Effect of phosphate supplementation on metabolites of iron-replete Cryptococcus neoformans H99

Cryptococcus neoformans H99 cells were shifted for 6 h into iron-replete limited-iron medium (LIM) containing either 20 mM phosphate or low phosphate, and whole-cell extracts were compared by hydrophilic-interaction chromatography with negative-mode mass spectrometry. Inorganic phosphate is needed for nucleotides, phospholipids and phosphorylated sugars, and impaired phosphate uptake weakens this pathogen's tolerance of the echinocandin caspofungin.

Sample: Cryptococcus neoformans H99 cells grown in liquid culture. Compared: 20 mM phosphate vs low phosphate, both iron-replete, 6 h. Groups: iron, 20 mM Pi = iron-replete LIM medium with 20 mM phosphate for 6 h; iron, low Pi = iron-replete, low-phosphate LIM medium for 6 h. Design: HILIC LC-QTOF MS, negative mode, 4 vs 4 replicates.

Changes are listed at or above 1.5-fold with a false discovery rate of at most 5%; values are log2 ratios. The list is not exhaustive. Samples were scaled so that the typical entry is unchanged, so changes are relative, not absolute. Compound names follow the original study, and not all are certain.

Of 81 compounds tested, 11 were higher and 13 lower in “iron, 20 mM Pi” than in “iron, low Pi”.

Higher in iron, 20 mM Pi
Glucuronic acid 1-phosphate: +4.2, q=2e-05; ADP-ribose: +1.9, q=0.004; NADH: +1.9, q=0.02; UMP: +1.8, q=0.0001; CerP 19:1;O2/16:0: +1.7, q=0.01; Glucose 6-phosphate: +1.3, q=0.03; CerP 19:1;O2/18:0: +1.3, q=0.03; Azelaic acid: +1.2, q=0.01; Aspartyl-Arginine: +1.1, q=0.02.
Adenylosuccinic acid: +1.1, q=0.002; GMP: +0.8, q=0.01.

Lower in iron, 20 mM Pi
2-Oxoglutaric acid: -5.3, q=0.02; Acetylserine: -3.5, q=0.02; N-Acetylasparagine: -3.0, q=0.007; UDP-galactose: -2.1, q=0.01; N-Acetylglutamine: -2.0, q=0.01; UDP-glucuronic acid: -1.9, q=0.02; LPE 18:2: -1.8, q=0.01; Xanthine: -1.3, q=0.03; Isocitric acid: -1.1, q=0.04; UDP-xylose: -1.0, q=0.03; LPE 18:1: -0.9, q=0.02; Glucosamine 6-phosphate: -0.7, q=0.03; Uridine: -0.6, q=0.03.

With added phosphate, several phosphorylated compounds rise, among them glucuronic acid 1-phosphate, glucose 6-phosphate and the nucleotides UMP, GMP and ADP-ribose. The capsule precursors UDP-galactose, UDP-glucuronic acid and UDP-xylose fall, as does 2-oxoglutarate, along with the lysophospholipids LPE 18:2 and 18:1. The names are database matches rather than confirmed identities.